Mnt (Max-binding protein MNT), Mus musculus

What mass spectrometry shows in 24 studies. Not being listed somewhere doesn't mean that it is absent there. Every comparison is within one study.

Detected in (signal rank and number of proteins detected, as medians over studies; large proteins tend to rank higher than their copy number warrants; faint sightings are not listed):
• RAW264.7 cells	#1800 of 2800 (1 study)
• ovary	#3200 of 7900 (1 study)
• embryonic stem cells	#2700 of 5600 (3 studies, 1900 to 3700)
• CD8+ T cells	#4000 of 7900 (1 study)
• E0771 cells	#3900 of 6000 (1 study)
• immortalized bone marrow-derived macrophages	#3800 of 5700 (2 studies, 3400 to 4200)
• hepatoma cells	#4800 of 8600 (1 study)
• bone marrow-derived macrophages	#4700 of 7800 (1 study)
• primary neurons	#5300 of 9200 (1 study)
• microglia	#4800 of 7000 (3 studies, 3200 to 5700)
• lymph node T cells	#4900 of 7000 (1 study)

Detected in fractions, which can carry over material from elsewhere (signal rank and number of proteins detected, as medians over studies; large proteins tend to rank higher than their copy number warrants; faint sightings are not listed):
• embryonic stem cells, nucleus	#1900 of 6700 (1 study)

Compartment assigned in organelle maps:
• nuclear chromatin	E14TG2a cells
• chromatin	E14TG2a cells

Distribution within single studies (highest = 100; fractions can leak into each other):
• fractions of neural stem cells: nucleus 100, whole 24, cytosol 8

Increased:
• activated vs naive — primary B cells from mouse lymph nodes — 2-fold (n=3)
• anti-IgM + IL-4 (40 h) vs naive — B cells purified from lymph nodes of adult C57BL/6 mice — 2.9-fold (n=3)
• CYLD-deficient vs wild-type, day 4 of reprogramming — mouse embryonic fibroblasts and early iPSC colonies during reprogramming with Yamanaka factors — quantified only in KO day 4 (n=3)
• Lrrc58 siRNA A vs scramble siRNA — primary hepatocytes isolated from mouse liver, cultured — 3.5-fold (n=5)
• Lrrc58 siRNA B vs scramble siRNA — primary hepatocytes isolated from mouse liver, cultured — 2.1-fold (n=5)
• wild-type Citrobacter rodentium infection vs uninfected — intestinal epithelial cells isolated from the colon of mice — 1.7-fold (n=2)

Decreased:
• LPS and IL-4 (24 h) vs naive — CD19+ B cells sorted from lymph nodes of adult C57BL/6 mice — 2-fold (n=3)
• TLR9 ligand added vs none, in wild-type B cells stimulated with anti-IgM and anti-CD40 — splenic CD23+ B cells from mice, purified and stimulated in vitro — 1.3-fold (n=4)
• TLR9 ligand added vs none, in Rock1 knockout B cells stimulated with anti-IgM and anti-CD40 — splenic CD23+ B cells from mice, purified and stimulated in vitro — 1.3-fold (n=4)
• anti-IgM + anti-CD40 (40 h) vs naive — B cells purified from lymph nodes of adult C57BL/6 mice — 2.5-fold (n=3)
• CYLD-deficient vs wild-type, day 3 of reprogramming — mouse embryonic fibroblasts and early iPSC colonies during reprogramming with Yamanaka factors — 1.6-fold (n=3)

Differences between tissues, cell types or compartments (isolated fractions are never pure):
• nucleus vs whole cell input — mouse neural stem cells — 3.8-fold higher (n=4)
• nucleus vs cytosol — mouse neural stem cells — 12-fold higher (n=4)
• pDC vs cDC2 — Mus musculus — 1.7-fold higher (n=4)